Title: Saccharomyces cerevisiae MICOS subunit MIC26 (MIC26)

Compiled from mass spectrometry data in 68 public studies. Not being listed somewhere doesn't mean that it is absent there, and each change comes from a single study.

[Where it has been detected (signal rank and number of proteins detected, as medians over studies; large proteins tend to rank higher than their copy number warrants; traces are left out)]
- colonies: no. 1000 of 2500 (1 study)
- meiotic cells: no. 1200 of 2600 (1 study)
- cultured cells: no. 1600 of 3500 (51 studies, middle half 1200 to 1900)

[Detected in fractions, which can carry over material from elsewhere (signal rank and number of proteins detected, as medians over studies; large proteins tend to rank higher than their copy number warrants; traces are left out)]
- cultured cells, mitochondria: no. 230 of 2600 (7 studies, 110 to 680)
- cultured cells, carbonate-washed membranes: no. 580 of 2900 (1 study)
- cultured cells, 3,000 g pellet: no. 780 of 3900 (1 study)
- cultured cells, 1,000 g pellet: no. 830 of 3900 (1 study)
- cultured cells, vacuoles: no. 600 of 2100 (1 study)

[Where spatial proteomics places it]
- mitochondrion: yeast cells

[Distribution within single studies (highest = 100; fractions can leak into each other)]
- fractions of cultured cells: ER membranes, Rtn1 immunoisolation 100, carbonate-washed membranes 98, crude membranes 43, whole 24
- fractions of cultured cells: 50 kDa filter retentate 100
- fractions of cultured cells: 3,000 g pellet 100, 1,000 g pellet 89, 6,000 g pellet 31

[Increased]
- Saccharomyces cerevisiae cultures (total lysate) | 42 °C for 30 min vs 25 °C | 11-fold (n=3)
- Saccharomyces cerevisiae cells | ethanol vs glucose as carbon source, wild type | 2.2-fold (n=4)
- whole cells of Saccharomyces cerevisiae strain BY4741 | oleate vs glucose as carbon source | 1.9-fold (n=4)

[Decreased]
- Saccharomyces cerevisiae chemostat cultures at dilution rate 0.2 per hour | nitrogen limitation (C/N 30) vs carbon limitation | 1.5-fold (n=2)
- Saccharomyces cerevisiae chemostat cultures at dilution rate 0.2 per hour | nitrogen limitation (C/N 50) vs carbon limitation | 2.2-fold (n=2)
- Saccharomyces cerevisiae chemostat cultures at dilution rate 0.2 per hour | nitrogen limitation (C/N 115) vs carbon limitation | 2.6-fold (n=2)
- Saccharomyces cerevisiae cells grown in synthetic complete glucose medium | ups1Δ vs wild type | 2-fold (n=4)
- chromatin fraction of alpha-factor G1-arrested Saccharomyces cerevisiae cells | Zeocin vs untreated, in wild-type cells | 1.7-fold (n=3)
- Saccharomyces cerevisiae cells | 42 °C for 60 min vs 25 °C, wild type | 2.3-fold (n=3)
- Saccharomyces cerevisiae cells | 42 °C for 60 min vs 25 °C, Hsf1-depleted Msn2/4-deleted cells | 2.2-fold (n=3)
- Saccharomyces cerevisiae cells | 37 °C for 60 min vs 25 °C, Hsf1-depleted Msn2/4-deleted cells | 2.2-fold (n=3)
- Saccharomyces cerevisiae cells | 2 h recovery vs YPE growth, wild type | 1.5-fold (n=3)
- clarified lysate of Saccharomyces cerevisiae BY4742 cells from log-phase culture | desiccated and rehydrated soluble fraction vs total lysate | 4.2-fold (n=3)

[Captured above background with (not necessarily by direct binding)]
- anti-HA pull-downs from Saccharomyces cerevisiae cell lysates | HA-PUB1 WT pull-down vs background control pull-down | 3.3-fold (n=5)
- Protein A affinity purifications from Saccharomyces cerevisiae mitochondria | Mic60-PA pull-down vs untagged wild-type control | 20-fold (n=4)
- Psd1-His containing complexes from mitochondria of Saccharomyces cerevisiae | Psd1-His vs untagged wild type | 4.7-fold (n=4)
- streptavidin pull-downs of biotinylated proteins from isolated mitochondria of Saccharomyces cerevisiae | intermembrane space APEX vs no APEX, wild type | quantified only in WT IMS-APEX (n=4)

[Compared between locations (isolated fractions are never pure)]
- Saccharomyces cerevisiae cells expressing Elo3 bait grown in SCD complete medium | Elo3-isolated ER membranes vs whole cell lysate | 3.5-fold higher (n=3)
- Saccharomyces cerevisiae cells expressing Rtn1 bait grown in SCD complete medium | Rtn1-isolated ER membranes vs whole cell lysate | 3.8-fold higher (n=3)